**DNA excision repair protein ERCC-5 (ERCC5) in Homo sapiens**

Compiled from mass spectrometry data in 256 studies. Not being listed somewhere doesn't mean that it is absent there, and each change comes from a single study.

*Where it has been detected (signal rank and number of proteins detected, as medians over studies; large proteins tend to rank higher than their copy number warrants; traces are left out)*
soleus muscle	no. 1200 of 5800 (1 study)
articular chondrocytes	no. 1400 of 7200 (1 study)
RC-K8 cells	no. 1800 of 7800 (1 study)
fibroblastic foci	no. 1100 of 2700 (1 study)
OCI-Ly1 cells	no. 1900 of 7900 (1 study)
JJN-3 cells	no. 2300 of 8400 (1 study)
KM12L4a cells	no. 1900 of 5600 (1 study)
KBM-7 cells	no. 2200 of 7500 (1 study)
1321N1 cells	no. 2600 of 11000 (1 study)
LPS141 cells	no. 2100 of 6600 (1 study)
cultured breast cell line	no. 2200 of 6900 (1 study)
NALM-6 cells	no. 2400 of 8100 (1 study)
A-498 cells	no. 2300 of 7400 (1 study)
fibroblasts (Homo sapiens with Murine respirovirus)	no. 2300 of 7300 (1 study)
D283 Med cells	no. 2700 of 9600 (1 study)
colorectal cancer organoids	no. 2300 of 6300 (2 studies)
HFFF-TERT fibroblasts (Homo sapiens with Human betaherpesvirus 5)	no. 2400 of 7000 (2 studies)
BT-20 cells	no. 2700 of 8100 (1 study)
OVCAR-8 cells	no. 2400 of 6000 (1 study)
1BR3-hTERT cells	no. 2800 of 7400 (1 study)
SW1463 cells	no. 3000 of 8600 (1 study)
fibroblasts	no. 2800 of 7000 (2 studies, 2400 to 3200)
HL-60 cells	no. 2500 of 5700 (3 studies, 1700 to 3800)
CD34+ hematopoietic stem/progenitor cells	no. 2800 of 7000 (1 study)
MEL202 R625G-DEG cells	no. 3100 of 7900 (1 study)
TIG-3 cells	no. 2800 of 6700 (1 study)
LS180 cells	no. 3600 of 11000 (1 study)
DKFZ-BT40 cells	no. 2600 of 5600 (1 study)
fibroblasts (Homo sapiens with Human betaherpesvirus 5)	no. 2900 of 6900 (1 study)
heart left ventricle	no. 2600 of 5500 (1 study)
A549-ACE2 cells	no. 2800 of 6300 (1 study)
ARPE-19 cells	no. 3200 of 8300 (1 study)
A375R cells	no. 2700 of 5600 (1 study)
Mono-Mac-6 cells	no. 2800 of 6000 (1 study)
MM.1S cells	no. 3100 of 7000 (3 studies, 3100 to 4900)
MDA-MB-468 cells	no. 3300 of 8200 (2 studies, 3100 to 3600)
aortic smooth muscle cells	no. 2700 of 5300 (1 study)
A549-ACE2 cells (Homo sapiens with Severe acute respiratory syndrome coronavirus 2)	no. 2900 of 6300 (1 study)
SK-BR-3 cells	no. 2800 of 5700 (2 studies, 2400 to 3200)
AML cells	no. 2800 of 5800 (2 studies, 1500 to 4100)
PL-21 cells	no. 2800 of 5700 (1 study)
lymphoma cell lines	no. 3600 of 9100 (1 study)
Merkel cell carcinoma xenograft tumor (Homo sapiens with Mus musculus)	no. 3900 of 11000 (1 study)
SK-MEL-28 cells	no. 3900 of 11000 (1 study)
ML-2 cells	no. 2900 of 5800 (1 study)
KM12SM cells	no. 3100 of 6700 (1 study)
MFM223 and MDA-MB-231 cells	no. 3200 of 6900 (1 study)
CD4+CCR6+ T cells	no. 2700 of 5000 (1 study)
exocrine pancreas	no. 3100 of 6700 (1 study)
Ishikawa cells	no. 3200 of 6800 (1 study)
K562 cells	no. 3300 of 7300 (3 studies, 630 to 4300)
22Rv1 cells	no. 3200 of 6700 (3 studies, 2600 to 4100)
dermal fibroblasts	no. 3000 of 5900 (3 studies, 1900 to 5600)
MCF10A cells	no. 3100 of 6300 (3 studies, 3100 to 5600)
SU.86.86 cells	no. 3500 of 7900 (1 study)
HT-1080 cells	no. 3600 of 8500 (2 studies, 3500 to 3800)
T47D cells	no. 2900 of 5600 (1 study)
THP-1 cells	no. 3100 of 6100 (8 studies, middle half 2900 to 3400)
low-grade serous ovarian carcinoma cell lines	no. 2900 of 5500 (1 study)
embryoid bodies	no. 3300 of 7200 (1 study)
foreskin fibroblasts	no. 3400 of 7200 (1 study)
N/TERT-1 keratinocytes	no. 3300 of 6900 (1 study)
HaCaT cells (Homo sapiens with Human alphaherpesvirus 1)	no. 3000 of 5800 (1 study)
OCI-AML2 cells	no. 2900 of 5200 (2 studies, 2600 to 3200)
MM6 cells	no. 3100 of 5900 (1 study)
LS1034 cells	no. 3500 of 7900 (1 study)
HaCaT cells	no. 3700 of 8400 (3 studies, 3100 to 5300)
SIG-M5 cells	no. 3100 of 5800 (1 study)
Jurkat cells	no. 3400 of 7100 (10 studies, middle half 2800 to 4200)
NCI-H929 cells	no. 3700 of 8500 (1 study)
TEX cells	no. 3400 of 6800 (1 study)
liver	no. 3400 of 6900 (2 studies, 3000 to 3800)
HEK293 cells	no. 3700 of 8200 (13 studies, middle half 3200 to 4900)
valve interstitial cells	no. 3600 of 7600 (1 study)
RS4;11 cells	no. 3200 of 5800 (1 study)
MDA-MB-231-LM2 cells	no. 3100 of 5600 (1 study)
naive T cells	no. 3100 of 5400 (1 study)
KM12C cells	no. 3400 of 6800 (1 study)
peripheral blood AML blasts	no. 3100 of 5500 (1 study)
Ramos cells	no. 3500 of 6700 (2 studies, 2800 to 4200)
HFFF-TERT fibroblasts (Homo sapiens with human cytomegalovirus)	no. 3300 of 5800 (1 study)
MCF7 and T47D cells	no. 3800 of 7400 (1 study)
RKO cells	no. 3700 of 7300 (3 studies, 3700 to 3800)
memory T cells	no. 3300 of 5500 (1 study)
SEM cells	no. 4000 of 8100 (1 study)
peripheral blood leukocytes	no. 2800 of 4100 (1 study)
SW1990 cells	no. 3700 of 7000 (1 study)
endothelial colony forming cells	no. 4100 of 8300 (1 study)
iPSC-derived neuronal cells	no. 3900 of 7600 (1 study)
head and neck squamous cell carcinoma tumor	no. 4300 of 9200 (1 study)
melanoma cells	no. 3900 of 7400 (1 study)
hESC-derived organoids	no. 3900 of 7200 (1 study)
GAMG cells	no. 3700 of 6600 (1 study)
liver metastasis	no. 3800 of 7000 (1 study)
peripheral blood mononuclear cells	no. 3600 of 6100 (4 studies, 2900 to 4600)
PLB-985 cells	no. 3600 of 5900 (1 study)
pericytes (Homo sapiens with Severe acute respiratory syndrome coronavirus 2)	no. 3700 of 6500 (1 study)
SW480 cells	no. 4100 of 7900 (5 studies, 3800 to 4900)
OCI-AML3 cells	no. 3600 of 6000 (1 study)
HFFF-TERT fibroblasts	no. 3900 of 6900 (2 studies, 3800 to 3900)
pancreatic islets	no. 3900 of 6900 (1 study)
peripheral blood leukemia cells	no. 3500 of 5600 (3 studies, 3100 to 3800)
pericytes (Homo sapiens with Human immunodeficiency virus 1 with Severe acute respiratory syndrome coronavirus 2)	no. 3800 of 6500 (1 study)
U937 cells	no. 3600 of 5800 (3 studies, 3400 to 4900)
Flp-In T-REx 293 cells	no. 4300 of 8300 (1 study)
embryonic stem cells	no. 4500 of 9000 (3 studies, 4500 to 5200)
A673 cells	no. 3800 of 6300 (1 study)
cultured cancer cells	no. 4300 of 8300 (1 study)
LM2 cells	no. 4100 of 7400 (1 study)
bone marrow plasma cells	no. 3700 of 5900 (1 study)
pancreatic stroma	no. 3600 of 5300 (1 study)
SET-2 cells	no. 3800 of 5900 (1 study)
SUM159PT cells	no. 3900 of 6400 (3 studies, 3300 to 4200)
aortic endothelial cells	no. 4600 of 8600 (1 study)
KYSE-270 cells	no. 4500 of 8300 (1 study)
MOLT-4 cells	no. 3700 of 5600 (2 studies, 3500 to 3900)
OCI-AML5 cells	no. 3800 of 5900 (1 study)
A375 cells	no. 4000 of 6500 (8 studies, middle half 4000 to 4400)
mesenchymal stem cells	no. 4100 of 6900 (2 studies, 4100 to 4200)
NB4 cells	no. 3900 of 6000 (1 study)
UT-7 cells	no. 3800 of 5900 (1 study)
U1 cells (Homo sapiens with Human immunodeficiency virus 1)	no. 4000 of 6400 (1 study)
SW620 cells	no. 4200 of 6800 (3 studies, 2900 to 4400)
LM3 cells	no. 3700 of 5300 (1 study)
SH-SY5Y cells	no. 4900 of 9400 (4 studies, 4500 to 6000)
K029A cells	no. 4100 of 6600 (1 study)
cholangiocytes	no. 4400 of 7500 (1 study)
MV4-11 cells	no. 4300 of 7000 (4 studies, 3700 to 5200)
IMR-90 cells	no. 4700 of 8500 (1 study)
MDA-MB-231 cells	no. 4700 of 8500 (4 studies, 3200 to 5900)
lentoid bodies	no. 4800 of 8700 (1 study)
kidney tubular epithelial cells	no. 4900 of 9200 (1 study)
MCF7 cells	no. 4400 of 7300 (2 studies, 3700 to 5100)
intestinal organoid monolayers (Homo sapiens with microbial community)	no. 4100 of 6300 (1 study)
MD55A3 cells	no. 4500 of 7700 (1 study)
pericytes	no. 4200 of 6500 (1 study)
Ewing sarcoma cells	no. 4400 of 7300 (1 study)
choroid plexus organoids	no. 4100 of 6300 (1 study)
AsPC-1 cells	no. 4200 of 6700 (1 study)
ovarian tumor	no. 4500 of 7700 (2 studies, 4400 to 4600)
BT-474 cells	no. 4600 of 7700 (2 studies, 3300 to 5900)
PSN1 cells	no. 4900 of 8900 (1 study)
ME-1 cells	no. 4000 of 5800 (1 study)
A549 cells	no. 4700 of 8000 (7 studies, 3200 to 6200)
Huh7 cells	no. 5000 of 9200 (2 studies, 4900 to 5200)
COR-L24 cells	no. 4800 of 8500 (1 study)
KCNR cells	no. 4900 of 8700 (1 study)
induced neurons	no. 4700 of 8100 (2 studies, 3100 to 6400)
MOLM-13 cells	no. 4600 of 7600 (2 studies, 3500 to 5700)
KG-1 cells	no. 4100 of 6000 (1 study)
HEL92.1.7 cells	no. 4000 of 5800 (1 study)
patient-derived tumoroids	no. 4300 of 6600 (1 study)
DKFZ-BT66 cells	no. 4000 of 5700 (1 study)
brain endothelial cells	no. 4900 of 8500 (1 study)
mobilized peripheral blood CD34+ cells	no. 4900 of 8300 (1 study)
NCI-H2030 cells	no. 4200 of 6200 (1 study)
leukemic stem/progenitor cells	no. 4700 of 7800 (1 study)
liver spheroids	no. 4100 of 5900 (1 study)
WM239A cells	no. 4500 of 7200 (1 study)
tumor	no. 4200 of 6200 (1 study)
ovarian clear cell carcinoma cells	no. 4200 of 6100 (1 study)
SNU-423 cells	no. 4400 of 6600 (1 study)
HepG2 cells	no. 4900 of 8200 (9 studies, middle half 3800 to 5200)
HEK293T cells	no. 4600 of 7300 (8 studies, middle half 4100 to 5400)
SNU-C5 cells (Homo sapiens with Escherichia coli)	no. 5200 of 9100 (1 study)
DLD-1 cells	no. 5200 of 8900 (3 studies, 2700 to 5800)
MelJuSo cells	no. 4500 of 6700 (1 study)
SNU-C5 cells	no. 4900 of 8000 (1 study)
LP-1 cells	no. 5000 of 8100 (1 study)
hTERT RPE-1 cells	no. 4900 of 7800 (2 studies, 4000 to 5800)
DAOY cells	no. 4700 of 7000 (1 study)
HCT116 cells	no. 5600 of 9900 (2 studies, 5000 to 6100)
kidney	no. 4500 of 6400 (1 study)
Huh7 cells (Homo sapiens with Severe acute respiratory syndrome coronavirus 2)	no. 4900 of 7600 (1 study)
HFFF2 cells	no. 4600 of 6700 (1 study)
cancer cell lines	no. 4800 of 7300 (1 study)
THP-1 macrophages (Homo sapiens with Vaccinia virus)	no. 4800 of 7200 (1 study)
cerebral organoids	no. 4700 of 6900 (2 studies, 4100 to 5300)
kidney endothelial cells	no. 5200 of 8500 (1 study)
Mast97 cells	no. 5300 of 8700 (1 study)
liver endothelial cells	no. 5200 of 8400 (1 study)
293T cells (Homo sapiens with Severe acute respiratory syndrome coronavirus 2)	no. 4900 of 7600 (1 study)
THP-1 macrophages	no. 4800 of 7100 (1 study)
placenta barrier model	no. 4800 of 7000 (1 study)
293T cells	no. 5000 of 7600 (1 study)
A431 cells	no. 5100 of 8000 (2 studies, 4700 to 5400)
NB1 cells	no. 4700 of 6700 (1 study)
lung endothelial cells	no. 5300 of 8500 (1 study)
GP2d cells	no. 4700 of 6700 (1 study)
NCI-H1568 cells	no. 4900 of 7200 (1 study)
trophectoderm-like cells	no. 5400 of 8600 (1 study)
SK-N-BE(2) cells	no. 5000 of 7600 (1 study)
MIA PaCa-2 cells	no. 5400 of 8600 (1 study)
iPSC-derived retinal pigment epithelium	no. 5100 of 7600 (1 study)
cardiac endothelial cells	no. 5400 of 8400 (1 study)
HUVEC	no. 5600 of 8900 (2 studies, 4700 to 6400)
OPM-2 cells	no. 5300 of 8100 (1 study)
colon organoids	no. 5100 of 7400 (1 study)
BT-549 cells	no. 5100 of 7500 (1 study)
HT-29 cells	no. 5700 of 9100 (3 studies, 3400 to 5900)
prostate cancer cells	no. 5900 of 9600 (1 study)
induced pluripotent stem cells	no. 5300 of 7700 (3 studies, 3200 to 5400)
blood outgrowth endothelial cells	no. 5600 of 8300 (1 study)
T-REx-293 cells	no. 5900 of 8900 (1 study)
SK-MEL-147 cells	no. 5500 of 8000 (1 study)
HAP1 cells	no. 5700 of 8500 (3 studies, 4100 to 6500)
MAST109 cells	no. 5900 of 8700 (1 study)
iPSC-derived cardiomyocytes	no. 6700 of 11000 (1 study)
colorectal tumor	no. 6500 of 10000 (1 study)

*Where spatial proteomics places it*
nucleus	U2OS cells, NCI-H1568 cells, NCI-H1975 cells, NCI-H2009 cells, NCI-H727 cells, Flp-In 293 cells

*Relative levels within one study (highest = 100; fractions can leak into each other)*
biliary tract cancer cell lines 100, kidney cancer cell lines 73, large intestine cancer cell lines 70, urinary tract cancer cells 68, down to prostate cancer cell lines 37
HCC1187 cells 100, HCC70 cells 94, SK-BR-3 cells 79, BT-549 cells 79, down to LCC2 cells 45
HCC1937 cells 100, MDA-MB-468 cells 76, SUM185PE cells 69, HCC1599 cells 64, down to HCC2157 cells 37
Mono-Mac-6 cells 100, PL-21 cells 98, ML-2 cells 97, MM1 cells 91, down to SKM-1 cells 13
SU.86.86 cells 100, KYSE-270 cells 51, COR-L24 cells 51, TT cells 29
LPS141 cells 100, A431 cells 59, Jurkat cells 50, SK-MEL-147 cells 34, down to NCI-H2030 cells 19

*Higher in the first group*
tazemetostat vs DMSO, wild-type HIV-1 infection — human CD4+ T cells infected in vitro with wild-type HIV-1 — 1.8x (n=6)
gefitinib-resistant HCC827/GR vs parental HCC827 — human HCC827 lung adenocarcinoma cells — 1.6x (n=3)
chronic BRAF-inhibitor resistant vs parental, both DMSO-treated — human K029A melanoma cells — 1.4x (n=3)
hepatocellular carcinoma tumor vs adjacent non-tumor tissue — liver tissue from patients with hepatocellular carcinoma — 1.9x (n=124)
IFN-γ (48 h) vs no IFN-γ, both with PTP4A1 siRNA — human NCI-H1944 lung adenocarcinoma cells — 1.4x (n=3)
sotorasib (5 days) vs DMSO — human pancreatic ductal adenocarcinoma cells — 1.7x (n=3)
JWJ-01-306 (5 days) vs DMSO — human pancreatic ductal adenocarcinoma cells — 1.5x (n=3)
1 mM glyoxal (48 h) vs untreated — primary human umbilical vein endothelial cells (HUVEC) — 1.6x (n=4)
TBXT-inhibiting DARPin D4 vs control DARPin E3_5, both with non-targeting sgRNA — human UM-Chor1 chordoma cells expressing Cas9 — 1.6x (n=3)

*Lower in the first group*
EBV infection (2 days) vs uninfected — primary B cells isolated from human peripheral blood and cultured — 1.3x (n=3)
EBV infection (4 days) vs uninfected — primary B cells isolated from human peripheral blood and cultured — 1.4x (n=3)
EBV infection (7 days) vs uninfected — primary B cells isolated from human peripheral blood and cultured — 1.4x (n=3)
EBV infection (14 days) vs uninfected — primary B cells isolated from human peripheral blood and cultured — 1.4x (n=3)
EBV infection (28 days) vs uninfected — primary B cells isolated from human peripheral blood and cultured — 1.4x (n=3)
prototypic OROV BeAn infection vs mock — brain organoids derived from human induced pluripotent stem cells — 2.1x (n=3)
STBD1 siRNA knockdown vs control siRNA — human clear cell renal cell carcinoma (ccRCC) cell line cells — 2.2x (n=3)
HSV-1 infection 48 h vs 0 h — human gingival fibroblasts cultured in vitro — 1.8x (n=3)
HSV-1 infection 72 h vs 0 h — human gingival fibroblasts cultured in vitro — 1.6x (n=3)
E326K GCase overexpression vs empty vector — human Flp-In T-REx HEK293 cells inducibly expressing V5-FLAG-tagged GCase or empty vector — 1.4x (n=2)
L444P GCase overexpression vs empty vector — human Flp-In T-REx HEK293 cells inducibly expressing V5-FLAG-tagged GCase or empty vector — 1.4x (n=2)
cysteine-free medium vs complete medium (24 h) — human HEK293T cells — 1.9x (n=4)
ATG12 knockout vs wild type — day-12 induced neurons derived from human H9 embryonic stem cells — 1.4x (n=3)
iPSC 201B7 vs parental dermal fibroblasts — human induced pluripotent stem cells 201B7 vs human dermal fibroblasts HDF1388 in culture — 1.6x (n=3)
day 5 vs day 3 of doxycycline-induced NGN3 differentiation — human NGN3-inducible iPSC-derived neurons (NGN3m line) differentiated in culture — quantified only in Day 3 (n=3)
imatinib-resistant ImR vs parental K562, both drug-free — human K562 chronic myeloid leukemia cells and their imatinib-resistant derivative ImR — 1.4x (n=4)
LNCaP prostate cancer cells vs benign RWPE-1 cells, both in MEM — human LNCaP prostate cancer cells vs human RWPE-1 benign prostate epithelial cells — 5.6x (n=3)
CPYPP (10 µM, 24 h) vs untreated — human MDA-MB-435 cells — quantified only in control (n=2)
PC3 prostate cancer cells vs benign RWPE-1 cells, both in MEM — human PC3 prostate cancer cells vs human RWPE-1 benign prostate epithelial cells — 2.5x (n=3)
day 8 vs day 0 of neuronal induction, 2D culture — human ReNcell neural stem cells differentiated into neurons — 1.7x (n=2)
day 18 vs day 0 of neuronal induction, 2D culture — human ReNcell neural stem cells differentiated into neurons — 1.8x (n=2)
day 8 vs day 0 of neuronal induction, 3D culture — human ReNcell neural stem cells differentiated into neurons — 1.5x (n=2)
day 18 vs day 0 of neuronal induction, 3D culture — human ReNcell neural stem cells differentiated into neurons — 1.6x (n=2)
10 µM TBBPA vs DMSO (8 days) — in vitro differentiated human SGBS adipocytes — 1.5x (n=4)
PMA-differentiated M0 macrophages vs undifferentiated THP-1 monocytes — PMA-differentiated human THP-1 macrophages vs human THP-1 cells — 1.5x (n=3)
laminar shear stress vs static — human umbilical vein endothelial cells (HUVEC) cultured under flow or static conditions — 1.7x (n=4)
etoposide-resistant WERI-ETOR vs parental WERI-RB1 — human WERI-RB1 retinoblastoma cells — 2.7x (n=5)

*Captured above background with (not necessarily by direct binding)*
BRD9-TurboID vs mCherry-TurboID control — streptavidin pull-downs of biotinylated proteins from human A549 cells expressing BRD9-TurboID vs streptavidin pull-downs of biotinylated proteins from human A549 cells expressing mCherry-TurboID — 10x (n=3)
KRAS G12V PhastID pull-down vs no-bait control — PhastID proximity-labeling streptavidin pull-downs from human A549 cells — 3.1x (n=3)
BirA*-METTL3 (N-terminal) pull-down vs NLS-BirA* — streptavidin BioID pull-downs from human HEK293 T-REx Flp-In cells — 2.2x (n=4)
BirA-RAD18 vs BirA control, both UV-exposed with biotin — streptavidin pull-downs from human HEK-293 cells expressing AP-ubiquitin and BirA constructs — 2x (n=3)
IRF9-TurboID vs TurboID-GFP, both with IFN-α2 for 120 min — streptavidin pull-downs of biotinylated proteins from human MRC-5/hTERT lung fibroblasts expressing TurboID fusions — 29x (n=3)

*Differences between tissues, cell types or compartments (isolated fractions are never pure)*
blood outgrowth endothelial cells vs umbilical vein endothelial cells, both untreated — Homo sapiens — 1.6x lower (n=3)
membrane/organelle fraction vs cytosol, resting cells — Homo sapiens CD4+ T cells — 1.7x higher (n=3)

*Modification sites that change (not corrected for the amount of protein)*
S307 phosphorylation (P28715): 10% serum (10 min) vs untreated — human HaCaT cells — 4.6x higher (n=4)
S318 phosphorylation (P28715): 30 min anti-IgM stimulation vs unstimulated, both with DMSO solvent — human BL-2 Burkitt lymphoma cells — 1.9x lower (n=2)
S318 phosphorylation (P28715): 10% serum (10 min) vs untreated — human cardiac myocytes (HCM) in culture — 3.6x lower (n=4)
S318 phosphorylation (P28715): 10% serum (10 min) vs untreated — human ML-1 cells — 3.5x lower (n=4)
S341 phosphorylation (P28715): 10% serum (10 min) vs untreated — human cardiac myocytes (HCM) in culture — 2.4x lower (n=4)
S341 phosphorylation (P28715): MRTX1257 (24 h) vs DMSO — human NCI-H358 lung cancer cells — 1.5x higher (n=4)
S341 phosphorylation (P28715): 10% serum (10 min) vs untreated — human HepG2 cells — 2.4x lower (n=4)
S341 phosphorylation (P28715): MRTX1257 (24 h) vs DMSO — human MIA PaCa-2 pancreatic cancer cells — 1.4x higher (n=4)
S341 phosphorylation (P28715): brigatinib (2.5 µM, 24 h) vs untreated — human OVCAR-8 ovarian cancer cells — 1.7x higher (n=3)
S341 phosphorylation (P28715): okadaic acid vs untreated — human retinal pigment epithelial cells — 1.3x lower (n=3)
S341 phosphorylation (P28715): 2 µM rosiglitazone vs solvent control — differentiated human SGBS adipocytes at day 12 — 10x higher (n=4)
S341 phosphorylation (P28715): differentiated adipocytes (solvent) vs preadipocytes — differentiated human SGBS adipocytes at day 12 vs human SGBS preadipocytes — 10x lower (n=4)
S355 phosphorylation (P28715): 10% serum (10 min) vs untreated — human HepG2 cells — 9.3x higher (n=4)
S382 phosphorylation (P28715): vvDD-IL2 vaccinia virus infection vs mock — human PANC-1 pancreatic carcinoma cells — 1.7x higher (n=4)
S384 phosphorylation (P28715): okadaic acid vs untreated — human retinal pigment epithelial cells — 1.4x lower (n=3)
S384 phosphorylation (P28715): DYRK1B-SFB overexpression (doxycycline, 36 h) vs DYRK1B control line — human RPE1 epithelial cells — 1.3x lower (n=2)
S526 phosphorylation (P28715): MRTX1257 (24 h) vs DMSO — human NCI-H358 lung cancer cells — 1.3x higher (n=4)
S526 phosphorylation (P28715): calcium ionophore-derived EVs (30 min) vs PBS — human HMEC-1 microvascular endothelial cells — 1.8x higher (n=3)
S526 phosphorylation (P28715): USP7 inhibitor (2 h) vs untreated — human retinal pigment epithelial cells — 1.4x lower (n=3)
S526 phosphorylation (P28715): USP7 inhibitor (4 h) vs untreated — human retinal pigment epithelial cells — 1.7x lower (n=2)
S526 phosphorylation (P28715): differentiated adipocytes (solvent) vs preadipocytes — differentiated human SGBS adipocytes at day 12 vs human SGBS preadipocytes — 2x higher (n=4)
S562 phosphorylation (P28715): activation for 18 h vs unstimulated — human Jurkat T cells — 1.8x higher (n=3)
S562 phosphorylation (P28715): DYRK1B-SFB overexpression (doxycycline, 36 h) vs DYRK1B control line — human RPE1 epithelial cells — 1.4x lower (n=2)
S563 phosphorylation (P28715): MRTX1257 (24 h) vs DMSO — human NCI-H358 lung cancer cells — 1.5x higher (n=4)
S563 phosphorylation (P28715): MRTX1257 (24 h) vs DMSO — human MIA PaCa-2 pancreatic cancer cells — 1.4x higher (n=4)
S563 phosphorylation (P28715): vvDD-IL2 vaccinia virus infection vs mock — human PANC-1 pancreatic carcinoma cells — 1.6x lower (n=4)
T338 phosphorylation (P28715): CT45 siRNA vs control siRNA, carboplatin — human 59M ovarian cancer cells — 1.6x higher (n=4)
T567 phosphorylation (P28715): 10% serum (10 min) vs untreated — human ML-1 cells — 5x lower (n=4)
Y144 and/or S156 phosphorylation (P28715): brigatinib (2.5 µM, 24 h) vs untreated — human OVCAR-8 ovarian cancer cells — 1.4x higher (n=3)
Y266 phosphotyrosine (P28715): BTK L528W vs wild-type BTK, both DMSO-treated — human TMD8 lymphoma cells expressing BTK — 1.5x lower (n=2)